## TRAPPC12 – Trafficking protein particle complex subunit 12, Homo sapiens (entries 1 to 202 of 404)

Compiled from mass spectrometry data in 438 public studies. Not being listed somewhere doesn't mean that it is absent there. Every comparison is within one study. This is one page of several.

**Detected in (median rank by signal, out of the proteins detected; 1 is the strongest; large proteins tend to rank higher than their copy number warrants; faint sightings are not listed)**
• LP-1 cells  rank 440 of 8100 (1 study)
• OPM-2 cells  rank 510 of 8100 (1 study)
• patient-derived tumoroids  rank 500 of 6600 (1 study)
• Flp-In 293 cells  rank 620 of 7700 (1 study)
• blastocyst  rank 670 of 5800 (1 study)
• HEK293 Flp-In cells  rank 1100 of 8400 (1 study)
• MUTZ-3 cells  rank 950 of 4200 (1 study)
• temporal cortex  rank 1100 of 5300 (1 study)
• EBC-1 cells  rank 1500 of 7100 (1 study)
• aortic smooth muscle cells  rank 1400 of 5300 (1 study)
• pancreatic stellate cells  rank 1300 of 4200 (1 study)
• pluripotent stem cells  rank 1500 of 5600 (1 study)
• THP-1 macrophages (Homo sapiens with Vaccinia virus)  rank 1800 of 7200 (1 study)
• mesangial cells  rank 2000 of 6800 (1 study)
• stem cell-derived cardiomyocyte aggregates  rank 1600 of 4000 (1 study)
• pancreatic duct-like organoids  rank 1800 of 5000 (2 studies, 63 to 3600)
• heart left ventricle  rank 1900 of 5300 (2 studies, 660 to 3100)
• bone marrow mesenchymal stem cells  rank 2200 of 7100 (1 study)
• osteoblasts  rank 2200 of 7100 (1 study)
• MFM223 and MDA-MB-231 cells  rank 2200 of 6900 (1 study)
• osteosarcoma cells  rank 2300 of 7100 (1 study)
• BT-549 cells  rank 2100 of 6100 (2 studies, 1900 to 2300)
• giant cell tumor of bone cells  rank 2300 of 7000 (1 study)
• breast tumor  rank 2100 of 5800 (2 studies, 360 to 3800)
• iPSC-derived retinal pigment epithelium  rank 2500 of 7600 (1 study)
• A673 cells  rank 2200 of 5900 (2 studies, 760 to 3700)
• kidney tubular epithelial cells  rank 2800 of 9200 (1 study)
• jejunal enteroids  rank 2500 of 6700 (1 study)
• neutrophils  rank 1900 of 3900 (2 studies, 1300 to 2500)
• dermal microvascular endothelial cells  rank 2500 of 6500 (1 study)
• cultured breast cell line  rank 2600 of 6900 (1 study)
• cancer cell lines  rank 2700 of 7300 (1 study)
• prefrontal cortex  rank 2900 of 8500 (1 study)
• MNT-1 cells  rank 2400 of 5800 (2 studies, 920 to 3900)
• iPSC-derived microglia  rank 2600 of 6700 (2 studies, 2200 to 2900)
• kidney  rank 2600 of 6400 (1 study)
• Panc 10.05 cells  rank 2400 of 5500 (1 study)
• melanoma  rank 2800 of 7400 (2 studies, 1300 to 4200)
• liver sinusoidal endothelial cells  rank 2700 of 6800 (1 study)
• monocyte-derived macrophages  rank 2500 of 5700 (4 studies, 1400 to 3400)
• KBM-7 cells  rank 2800 of 7500 (1 study)
• TEX cells  rank 2700 of 6800 (1 study)
• synovial membrane  rank 2700 of 7000 (1 study)
• placenta barrier model  rank 2800 of 7000 (1 study)
• hippocampus  rank 2300 of 4700 (2 studies, 2100 to 2500)
• pheochromocytoma cells  rank 2000 of 3600 (1 study)
• epithelial cells  rank 1800 of 2900 (1 study)
• Merkel cell carcinoma xenograft tumor (Homo sapiens with Mus musculus)  rank 3400 of 11000 (1 study)
• pancreatic islets  rank 2800 of 6900 (1 study)
• CA1 region of hippocampus  rank 2400 of 5300 (1 study)
• HFFF-TERT fibroblasts  rank 2800 of 6900 (2 studies, 2300 to 3300)
• Ramos cells  rank 2800 of 6700 (2 studies, 1700 to 3800)
• endothelial colony forming cells  rank 3100 of 8300 (1 study)
• SNU-C5 cells (Homo sapiens with Escherichia coli)  rank 3200 of 9100 (1 study)
• kidney tubulointerstitium  rank 2800 of 6800 (1 study)
• HFFF-TERT fibroblasts (Homo sapiens with Vaccinia virus)  rank 2900 of 6900 (2 studies, 2300 to 3400)
• MRC-5 cells (Homo sapiens with Simian adenovirus Y25 with Severe acute respiratory syndrome coronavirus 2)  rank 2600 of 5900 (1 study)
• SNU-C5 cells  rank 3100 of 8000 (1 study)
• blood neutrophils  rank 2200 of 4200 (4 studies, 160 to 2700)
• iPSC-derived cardioids  rank 2400 of 4600 (1 study)
• fibroblasts (Homo sapiens with Human betaherpesvirus 5)  rank 2900 of 6900 (1 study)
• A549-ACE2 cells (Homo sapiens with Severe acute respiratory syndrome coronavirus 2)  rank 2800 of 6300 (1 study)
• HCCLM3 cells  rank 2700 of 5800 (1 study)
• A549-ACE2 cells  rank 2800 of 6300 (1 study)
• retinal pigment epithelium  rank 3000 of 7100 (1 study)
• MRC-5 cells  rank 2800 of 5900 (1 study)
• SK-MEL-28 cells  rank 3700 of 11000 (1 study)
• TIG-3 cells  rank 2900 of 6700 (1 study)
• embryonic stem cells  rank 3300 of 8100 (4 studies, 2800 to 4000)
• MCF7 and T47D cells  rank 3100 of 7400 (1 study)
• HFFF-TERT fibroblasts (Homo sapiens with Human betaherpesvirus 5)  rank 3000 of 7000 (2 studies, 2800 to 3300)
• AsPC-1 cells  rank 3000 of 6700 (1 study)
• iPSC-derived neuronal cells  rank 3200 of 7600 (1 study)
• H460 cells  rank 2900 of 6500 (1 study)
• NCI-H929 cells  rank 3400 of 8500 (1 study)
• U-937 cells  rank 2900 of 6400 (3 studies, 2700 to 3900)
• skin fibroblasts  rank 2800 of 5700 (3 studies, 2600 to 4900)
• medulloblastoma  rank 3300 of 8200 (1 study)
• iPSC-derived dopaminergic neurons  rank 3400 of 8800 (1 study)
• D283 Med cells  rank 3600 of 9600 (1 study)
• medulloblastoma tumor  rank 3400 of 8300 (1 study)
• K029A cells  rank 3000 of 6600 (1 study)
• U1 cells (Homo sapiens with Human immunodeficiency virus 1)  rank 3000 of 6400 (1 study)
• kidney tubules  rank 2600 of 5000 (1 study)
• fibroblasts (Homo sapiens with human cytomegalovirus)  rank 3000 of 6600 (1 study)
• KM12SM cells  rank 3000 of 6700 (1 study)
• mature monocyte-derived dendritic cells  rank 2300 of 3800 (1 study)
• brain organoids (Homo sapiens with Oropouche virus)  rank 2700 of 5200 (1 study)
• 1321N1 cells  rank 3900 of 11000 (1 study)
• T47D cells  rank 2600 of 4800 (1 study)
• A549-hACE2 cells  rank 3100 of 6700 (1 study)
• A549-hACE2 cells (Homo sapiens with Severe acute respiratory syndrome coronavirus 2)  rank 3100 of 6700 (1 study)
• bone marrow plasma cells  rank 2900 of 5900 (1 study)
• mature monocyte-derived dendritic cells (Homo sapiens with human herpesvirus 1)  rank 2300 of 3800 (1 study)
• monocytes  rank 2400 of 3900 (1 study)
• blood  rank 2200 of 3400 (1 study)
• HT-1080 cells  rank 3600 of 8500 (2 studies, 2800 to 4300)
• RC-K8 cells  rank 3400 of 7800 (1 study)
• MEL202 R625G-DEG cells  rank 3400 of 7900 (1 study)
• A549 cells (Homo sapiens with Influenza A virus)  rank 3600 of 8800 (2 studies, 2600 to 4600)
• sperm  rank 3200 of 6800 (2 studies, 2000 to 4300)
• T-ALL cells  rank 3400 of 7500 (1 study)
• JJN-3 cells  rank 3600 of 8400 (1 study)
• THP-1 macrophages  rank 2900 of 5500 (6 studies, 1900 to 3600)
• thoracic aorta  rank 3200 of 6800 (1 study)
• THP-1 cells  rank 3000 of 6000 (7 studies, 2400 to 4200)
• microglia  rank 3300 of 7200 (1 study)
• MV4-11 cells  rank 3300 of 7000 (4 studies, 3000 to 4000)
• cerebral organoids  rank 3400 of 7700 (2 studies, 2900 to 4000)
• A549 cells (Homo sapiens with Simian adenovirus Y25 with Severe acute respiratory syndrome coronavirus 2)  rank 3200 of 6400 (1 study)
• HFFF-TERT fibroblasts (Homo sapiens with human cytomegalovirus)  rank 3400 of 7300 (1 study)
• fibroblasts  rank 3400 of 7000 (4 studies, 2600 to 4700)
• synovial fibroblasts  rank 3100 of 6000 (1 study)
• valve interstitial cells  rank 3500 of 7600 (1 study)
• skin-derived mast cells  rank 2600 of 4100 (1 study)
• foreskin fibroblasts  rank 3400 of 7200 (1 study)
• pancreatic tumor  rank 3700 of 8200 (2 studies, 3500 to 3800)
• MIA PaCa-2 cells  rank 3400 of 6900 (4 studies, 2500 to 5500)
• lymphoma cell lines  rank 3900 of 9100 (1 study)
• MM.1S cells  rank 3200 of 6400 (4 studies, 3100 to 3500)
• VCaP cells  rank 3400 of 7100 (1 study)
• interventricular septum  rank 3000 of 5400 (1 study)
• iPSC-derived cardiomyocytes  rank 3800 of 8800 (2 studies, 3100 to 4500)
• OCI-Ly1 cells  rank 3600 of 7900 (1 study)
• NCI-H292 cells  rank 3100 of 6000 (1 study)
• induced neurons  rank 3600 of 7600 (3 studies, 3100 to 3900)
• SEM cells  rank 3700 of 8100 (1 study)
• brain microvascular endothelial cells  rank 3200 of 5900 (2 studies, 2700 to 3600)
• THP-1 cells (Homo sapiens with Semliki Forest virus)  rank 2900 of 4900 (1 study)
• jejunal enterocytes  rank 3200 of 6200 (1 study)
• exocrine pancreas  rank 3400 of 6700 (1 study)
• mature monocyte-derived dendritic cells (Homo sapiens with human herpesvirus 2)  rank 2600 of 3800 (1 study)
• LS180 cells  rank 4300 of 11000 (1 study)
• substantia nigra  rank 3000 of 5200 (1 study)
• A549 cells  rank 3600 of 7400 (15 studies, middle half 3300 to 4300)
• GAMG cells  rank 3500 of 7000 (2 studies, 3300 to 3700)
• lung  rank 4100 of 9800 (2 studies, 3500 to 4800)
• iPSC-derived neural cells  rank 3800 of 8300 (1 study)
• LM2 cells  rank 3600 of 7400 (1 study)
• HFFF2 cells  rank 3400 of 6700 (1 study)
• U-87 MG cells  rank 3600 of 7400 (1 study)
• Ewing sarcoma cells  rank 3600 of 7300 (1 study)
• peripheral blood mononuclear cells  rank 3300 of 6300 (3 studies, 3200 to 3600)
• BT-474 cells  rank 3300 of 6100 (3 studies, 2700 to 4400)
• anterior lens capsule  rank 3100 of 5500 (1 study)
• JeKo-1 cells  rank 3100 of 5500 (1 study)
• cerebral cortex  rank 3200 of 5600 (3 studies, 2400 to 3800)
• renal proximal tubular epithelial cells  rank 3700 of 7500 (1 study)
• organotypic epidermis  rank 3500 of 6700 (1 study)
• liver  rank 3300 of 6000 (3 studies, 3000 to 3400)
• hepatic stellate cells  rank 3400 of 6400 (1 study)
• renal proximal tubular epithelial cells (Homo sapiens with BK polyomavirus)  rank 3700 of 7500 (1 study)
• ARPE-19 cells  rank 3400 of 6600 (2 studies, 3200 to 3600)
• NCI-H660 cells  rank 4100 of 9500 (1 study)
• iPSC-derived neurons  rank 3700 of 7500 (4 studies, 2700 to 4300)
• monocyte-derived mature dendritic cells (Homo sapiens with Human alphaherpesvirus 2)  rank 2600 of 3800 (1 study)
• cultured cancer cells  rank 3900 of 8300 (1 study)
• induced pluripotent stem cells  rank 3800 of 7800 (11 studies, middle half 3700 to 4000)
• HT-29 cells  rank 4200 of 9400 (2 studies, 3300 to 5000)
• Mono-Mac-6 cells  rank 3300 of 6000 (1 study)
• urothelial cells  rank 3700 of 7500 (1 study)
• A375 cells  rank 3800 of 8000 (5 studies, 3000 to 4300)
• MAST109 cells  rank 4000 of 8700 (1 study)
• hTERT RPE-1 cells  rank 3800 of 7800 (2 studies, 2900 to 4700)
• testis  rank 3300 of 5700 (1 study)
• ME-1 cells  rank 3300 of 5800 (1 study)
• ovarian clear cell carcinoma cells  rank 3400 of 6100 (1 study)
• Jurkat cells  rank 3700 of 7100 (10 studies, middle half 3300 to 3900)
• urothelial cells (Homo sapiens with BK polyomavirus)  rank 3800 of 7500 (1 study)
• HFFF2 cells (Homo sapiens with Human betaherpesvirus 5)  rank 3600 of 6800 (1 study)
• K562 cells  rank 3600 of 6900 (17 studies, middle half 3500 to 3900)
• HaCaT cells  rank 4000 of 8400 (3 studies, 3400 to 4700)
• iPSC-derived macrophages  rank 3700 of 7200 (2 studies, 2800 to 4600)
• MDA-MB-468 cells  rank 4100 of 8800 (2 studies, 3900 to 4300)
• TT cells  rank 4000 of 8100 (1 study)
• HEK293T cells  rank 3800 of 7200 (18 studies, middle half 3500 to 4200)
• DAOY cells  rank 3700 of 7000 (1 study)
• bone marrow mesenchymal stromal cells  rank 3400 of 5800 (1 study)
• dental pulp stem cells  rank 2900 of 4400 (1 study)
• NALM-6 cells  rank 4000 of 8100 (1 study)
• lentoid bodies  rank 4100 of 8700 (1 study)
• Kasumi-1 cells  rank 3200 of 5200 (2 studies, 2800 to 3600)
• HaCaT cells (Homo sapiens with Human alphaherpesvirus 1)  rank 3400 of 5800 (1 study)
• DLD-1 cells  rank 4300 of 9300 (2 studies, 4100 to 4500)
• SaOS-2 cells  rank 3700 of 7000 (1 study)
• pericytes (Homo sapiens with Severe acute respiratory syndrome coronavirus 2)  rank 3600 of 6500 (1 study)
• bronchial epithelial cells (Homo sapiens with Severe acute respiratory syndrome-related coronavirus)  rank 3300 of 5400 (1 study)
• OECM-1 cells  rank 3700 of 6700 (1 study)
• kidney cortex  rank 3500 of 6200 (1 study)
• QBI-293 cells  rank 3700 of 7000 (1 study)
• pericytes  rank 3600 of 6500 (1 study)
• OCI-AML2 cells  rank 3200 of 5200 (2 studies, 2900 to 3600)
• pericytes (Homo sapiens with Human immunodeficiency virus 1 with Severe acute respiratory syndrome coronavirus 2)  rank 3600 of 6500 (1 study)
• cancer-associated fibroblasts  rank 3700 of 6700 (2 studies, 3400 to 4000)
• MM6 cells  rank 3500 of 5900 (1 study)
• iPSC-derived endothelial cells  rank 3700 of 6700 (1 study)
• HCT116 cells  rank 4000 of 7800 (9 studies, middle half 3700 to 5300)
• Hs 578T cells  rank 3400 of 5600 (2 studies, 3000 to 3800)
• COR-L24 cells  rank 4200 of 8500 (1 study)
• pelvis  rank 3300 of 5400 (1 study)
• trophectoderm-like cells  rank 4200 of 8600 (1 study)
• KM12C cells  rank 3700 of 6800 (1 study)